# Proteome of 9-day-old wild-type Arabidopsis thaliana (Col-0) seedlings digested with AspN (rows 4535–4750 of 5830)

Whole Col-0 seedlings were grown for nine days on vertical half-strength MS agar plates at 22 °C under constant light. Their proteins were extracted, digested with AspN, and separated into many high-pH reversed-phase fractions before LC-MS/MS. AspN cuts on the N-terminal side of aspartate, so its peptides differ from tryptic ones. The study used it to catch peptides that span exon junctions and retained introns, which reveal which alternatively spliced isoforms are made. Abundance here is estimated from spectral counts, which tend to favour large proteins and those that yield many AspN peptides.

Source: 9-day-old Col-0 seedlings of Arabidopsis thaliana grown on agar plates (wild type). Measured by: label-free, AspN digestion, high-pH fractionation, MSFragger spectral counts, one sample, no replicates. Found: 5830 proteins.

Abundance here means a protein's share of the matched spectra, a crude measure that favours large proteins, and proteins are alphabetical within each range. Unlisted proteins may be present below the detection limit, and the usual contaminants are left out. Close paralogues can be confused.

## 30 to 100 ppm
ABCG12 (ABC transporter G family member 12); ABH1 (Nuclear cap-binding protein subunit 1); AHA11 (ATPase 11, plasma membrane-type); AHB2 (Anaerobic nitrite reductase AHB2); AIG2LB (AIG2-like protein B); ALN (Allantoinase); AMT2 (Ammonium transporter 2); AO (L-aspartate oxidase, chloroplastic); AP5M (AP-5 complex subunit mu); APX6 (Putative L-ascorbate peroxidase 6); ARR1 (Two-component response regulator ARR1); At1g06840 (Probable LRR receptor-like serine/threonine-protein kinase At1g06840); At1g08700 (Presenilin-like protein At1g08700); At1g09880 (rhamnogalacturonan endolyase); At1g15480 (Pentatricopeptide repeat-containing protein At1g15480, mitochondrial); At1g29670 (GDSL esterase/lipase At1g29670); At1g43560 (Thioredoxin Y2, chloroplastic); At1g44810 (Probable transcription factor At1g44810); At1g51350 (Uncharacterized protein); At1g75140 (Uncharacterized membrane protein At1g75140); At1g79020 (Enhancer of polycomb-like protein); At2g01260 (Uncharacterized protein); At2g24280 (Alpha/beta-Hydrolases superfamily protein); At2g26210 (Uncharacterized protein At2g26210); At2g30320 (Putative tRNA pseudouridine synthase); At2g33390 (Uncharacterized protein); At2g45300 (3-phosphoshikimate 1-carboxyvinyltransferase, chloroplastic); At3g02220 (Small acidic-like protein); At3g02880 (Probable inactive receptor kinase At3g02880).
At3g03320 (ASCH domain-containing protein); At3g05050 ((thale cress) hypothetical protein); At3g49601 (Pre-mRNA-splicing factor); At3g58180 (Deoxyhypusine hydroxylase); At3g61690 (Uncharacterized protein); At4g16141 (GATA-type domain-containing protein); At4g16770 (AT4G16770 protein); At4g22360 (SWIB complex BAF60b domain-containing protein); At4g23740 (Probable inactive receptor kinase At4g23740); At4g31860 (Probable protein phosphatase 2C 60); At4g32590 (2Fe-2S ferredoxin-type domain-containing protein); At5g08420 (KRR1 small subunit processome component); At5g09620 (Octicosapeptide/Phox/Bem1p family protein); At5g16120 (Serine aminopeptidase S33 domain-containing protein); At5g17000 (2-alkenal reductase [NAD(P)(+)]); At5g19850 (AB hydrolase-1 domain-containing protein); At5g19960 (Glycine-rich RNA-binding protein, putative); At5g22140 (FAD/NAD(P)-binding oxidoreductase family protein); At5g23400 ((thale cress) hypothetical protein); At5g25520 (SPOC domain / Transcription elongation factor S-II protein); At5g42470 (BRISC and BRCA1-A complex member 2); At5g47570 (NADH dehydrogenase [ubiquinone] 1 beta subcomplex subunit 8, mitochondrial); At5g55960 (Transmembrane protein 245); At5g57410 ((thale cress) hypothetical protein); At5g64460 (Phosphoglycerate mutase-like protein 1); AtDOA1 (DUF295 Organellar A 1); ATI3A; ATJ15 (Chaperone protein dnaJ 15); ATPA (ATP synthase subunit alpha, mitochondrial).
AtTRM4e (tRNA methyltransferase 4e); BIG4 (Brefeldin A-inhibited guanine nucleotide-exchange protein 4); BLH3 (BEL1-like homeodomain protein 3); BSK1 (Serine/threonine-protein kinase BSK1); BSK8 (Serine/threonine-protein kinase BSK8); BZIP18 (bZIP transcription factor 18); CCC1 (Cation-chloride cotransporter 1); CESA1 (Cellulose synthase A catalytic subunit 1 [UDP-forming]); CFM3B (CRM-domain containing factor CFM3B, chloroplastic); CLPR4 (ATP-dependent Clp protease proteolytic subunit-related protein 4, chloroplastic); CML23 (Probable calcium-binding protein CML23); COG5 (Conserved oligomeric Golgi complex subunit 5); COX19 (cytochrome c oxidase 19-1, Cytochrome c oxidase 19, A. THALIANA CYTOCHROME C OXIDASE 19-1); CPN10 (10 kDa chaperonin, mitochondrial); CSK (Chloroplast sensor kinase, chloroplastic); CSTF77 (Cleavage stimulation factor subunit 77); CTPS1 (CTP synthase 1); CWINV5 (Beta-fructofuranosidase, insoluble isoenzyme CWINV5); CYP59 (Peptidyl-prolyl cis-trans isomerase CYP59); CYP83B1 (Cytochrome P450 83B1); DGAT1 (Diacylglycerol O-acyltransferase 1); DI19-6 (Protein DEHYDRATION-INDUCED 19 homolog 6); DJC65 (DNA J protein C65); DYW1 (Pentatricopeptide repeat-containing protein DWY1, chloroplastic); ELI5 (Phenylacetaldehyde synthase); EMF1 (Protein EMBRYONIC FLOWER 1); FPP2 (Filament-like plant protein 2); GATA6 (GATA transcription factor 6); GBPL2 (GUANYLATE-BINDING PROTEIN-LIKE 2).
GPAT9 (Glycerol-3-phosphate acyltransferase 9); HEXO3 (Beta-hexosaminidase 3); HSFA1B (Heat stress transcription factor A-1b); HULK3 (Protein HUA2-LIKE 3); ICR2 (Interactor of constitutive active ROPs 2, chloroplastic); IRX14 (Beta-1,4-xylosyltransferase IRX14); KING1 (SNF1-related protein kinase regulatory subunit gamma-1); LHCA6 (Photosystem I chlorophyll a/b-binding protein 6, chloroplastic); LpxC1 (lipid X C1); MBF1B (Multiprotein-bridging factor 1b); MCM7 (DNA replication licensing factor MCM7); MED8 (Mediator of RNA polymerase II transcription subunit 8); MEE40 (Pentatricopeptide repeat-containing protein At3g53700, chloroplastic); ML2 (Protein MEI2-like 2); MNS1 (Mannosyl-oligosaccharide 1,2-alpha-mannosidase MNS1); MORF5 (Multiple organellar RNA editing factor 5, chloroplastic/mitochondrial); MRL1 (Pentatricopeptide repeat-containing protein MRL1, chloroplastic); MS3 (5-methyltetrahydropteroyltriglutamate--homocysteine methyltransferase 3, chloroplastic); NAA50 (N-terminal acetyltransferase 50); NARA5 (GENES NECESSARY FOR THE ACHIEVEMENT OF RUBISCO ACCUMULATION 5); NIC1 (Nicotinamidase 1); OFUT31 (O-fucosyltransferase 31); OFUT39 (O-fucosyltransferase 39); OM64 (Outer envelope protein 64, mitochondrial); ORP2A (Oxysterol-binding protein-related protein 2A); ORRM6 (Organelle RRM domain-containing protein 6, chloroplastic); OST1B (Dolichyl-diphosphooligosaccharide--protein glycosyltransferase subunit 1B); PA200 (Proteasome activator subunit 4); PAT08 (Protein S-acyltransferase 8).
PDV2 (Plastid division protein PDV2); PFK4 (ATP-dependent 6-phosphofructokinase 4, chloroplastic); PGLP2 (Phosphoglycolate phosphatase 2); PHB1 (Prohibitin-1, mitochondrial); PHL (Protein PHYTOCHROME-DEPENDENT LATE-FLOWERING); PRP18a (pre-mRNA processing factor 18a); PSAT2 (Phosphoserine aminotransferase 2, chloroplastic); PTI11 (PTI1-like tyrosine-protein kinase 1); RDR6 (RNA-dependent RNA polymerase 6); RLK7 (Receptor-like protein kinase 7); ROPGAP6 (Rho GTPase-activating protein 6); RPN11 (26S proteasome non-ATPase regulatory subunit 14 homolog); RPN5A (26S proteasome non-ATPase regulatory subunit 12 homolog A); RPSaB (Small ribosomal subunit protein uS2y); RUS6 (Protein root UVB sensitive 6); SAC3A (SAC3 family protein A); SHM7 (Serine hydroxymethyltransferase 7); SIGB (RNA polymerase sigma factor sigB); SKU5 (Monocopper oxidase-like protein SKU5); SLI1 (SIEVE ELEMENT-LINING CHAPERONE 1); SMD3B (Small nuclear ribonucleoprotein SmD3b); SPC24 (Kinetochore protein SPC24 homolog); SRT2 (NAD-dependent protein deacylase SRT2); UBN2 (Ubinuclein-2); UBP8 (Ubiquitin carboxyl-terminal hydrolase 8); UGT74B1 (UDP-glycosyltransferase 74B1); UXS6 (UDP-glucuronic acid decarboxylase 6); WSD7 (Wax ester synthase/diacylglycerol acyltransferase 7); XLG2 (Extra-large guanine nucleotide-binding protein 2).
ZHD8 (Zinc-finger homeodomain protein 8).

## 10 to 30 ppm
ABCC5 (ABC transporter C family member 5); ADT6 (Arogenate dehydratase/prephenate dehydratase 6, chloroplastic); AGL87 (AGAMOUS-like 87); AL1 (PHD finger protein ALFIN-LIKE 1); At1g02990 (CWZF3/5/7 THD domain-containing protein); At1g09050 (Arginine-glutamic acid dipeptide repeat protein); At1g12830 (F13K23.8 protein); At1g64430 (AT1G64430 protein); At1g65560 (Zinc-binding dehydrogenase family protein).
At1g67750 (Probable pectate lyase 5); At2g25730 (Zinc finger FYVE domain protein); At2g36895 (D-tagatose-1,6-bisphosphate aldolase subunit); At2g46915 (DUF3754 family protein, putative (DUF3754)); At3g13190 (WEB family protein At3g13190); At4g30060 ((thale cress) hypothetical protein); At4g36660 (Uncharacterized protein At4g36660); At5g01010 (Uncharacterized protein At5g01010); At5g06430 (Uncharacterized protein At5g06430).
At5g11970 (ABC family ABC transporter, putative (DUF3511)); At5g23680 (Uncharacterized protein At5g23680); At5g25070 (Neurofilament light protein); At5g35180 (ENHANCED DISEASE RESISTANCE protein (DUF1336)); At5g50840 (Alpha-taxilin-like protein); At5g57830 ((thale cress) hypothetical protein); ATG1B (Serine/threonine-protein kinase ATG1b); BXL5 (Probable beta-D-xylosidase 5); CDC73 (Protein CDC73 homolog).
CEL1 (Endoglucanase 8); CPK27 (Calcium-dependent protein kinase 27); CPSFL1 (chloroplast-localized Sec14- like protein); CuAOalpha3 (Amine oxidase [copper-containing] alpha 3, peroxisomal); DTX39 (Protein DETOXIFICATION 39); EXO70G1 (exocyst subunit exo70 family protein G1); FLA17 (Fasciclin-like arabinogalactan protein 17); GAT1 (Thioredoxin M3, chloroplastic); GLP1 (Germin-like protein subfamily 3 member 1).
GPA1 (Guanine nucleotide-binding protein alpha-1 subunit); IMP1B (Mitochondrial ATP-independent inner membrane protease subunit 2); KINB1 (SNF1-related protein kinase regulatory subunit beta-1); LIP2 (Octanoyltransferase LIP2, mitochondrial); LNK2 (Protein LNK2); MAP65-6 (65-kDa microtubule-associated protein 6); MAP65-7 (65-kDa microtubule-associated protein 7); MSRB1 (Peptide methionine sulfoxide reductase B1, chloroplastic); MTN2 (5'-methylthioadenosine/S-adenosylhomocysteine nucleosidase).
NAT12 (Nucleobase-ascorbate transporter 12); NRPC2 (DNA-directed RNA polymerase III subunit 2); PAE10 (Pectin acetylesterase 10); PEP (RNA-binding KH domain-containing protein PEPPER); PER63 (Peroxidase 63); PHB2 (Prohibitin-2, mitochondrial); PII1 (Protein involved in starch initiation 1); PLR3 (Probable pinoresinol-lariciresinol reductase 3); PP2C67 (Probable protein phosphatase 2C 67).
PUB62 (U-box domain-containing protein 62); RPS19B (Small ribosomal subunit protein eS19y); SCS1 (SAGA complex subunit 1); SHL (Chromatin remodeling protein SHL); SMC2-1 (Structural maintenance of chromosomes protein 2-1); SRF6 (Protein STRUBBELIG-RECEPTOR FAMILY 6); SUC1 (Sucrose transport protein SUC1); SUS3 (Sucrose synthase 3); THY-2 (Bifunctional dihydrofolate reductase-thymidylate synthase 2).
TOPP5 (Serine/threonine-protein phosphatase PP1 isozyme 5); TPR1 (Topless-related protein 1); TRO (Protein TRAUCO); TRZ3 (tRNase Z TRZ3, mitochondrial); UBC4 (Ubiquitin-conjugating enzyme E2 4); UGT71B2 (UDP-glycosyltransferase 71B2); UGT84A2 (UDP-glycosyltransferase 84A2).